Title: Nfatc1, Nuclear factor of activated T-cells 1, Rattus norvegicus [D3ZE20]

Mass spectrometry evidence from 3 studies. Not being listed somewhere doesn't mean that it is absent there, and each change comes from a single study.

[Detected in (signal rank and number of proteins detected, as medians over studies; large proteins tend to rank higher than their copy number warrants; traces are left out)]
INS-1E cells; #4400 of 10000 (1 study)
primitive heart tube; #4300 of 7100 (1 study)

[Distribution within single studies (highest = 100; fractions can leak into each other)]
fractions of INS-1E cells: cytoplasm 100, nucleus 49, whole 46, membranes 23

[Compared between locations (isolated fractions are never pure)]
cytoplasm vs total lysate — Rattus norvegicus INS-1E cells — 1.6× higher (n=3)
membrane fraction vs total lysate — Rattus norvegicus INS-1E cells — 2.5× lower (n=3)

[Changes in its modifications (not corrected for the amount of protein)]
S239 phosphorylation (D3ZE20): thapsigargin vs untreated — differentiated rat L6 myotubes — 3.3× lower (n=4)
S762 and/or S766 phosphorylation (D3ZE20): thapsigargin vs untreated — differentiated rat L6 myotubes — 3.6× lower (n=4)
S762 and/or S766 phosphorylation (D3ZE20): hyperosmotic stress vs untreated — differentiated rat L6 myotubes — 2× higher (n=3)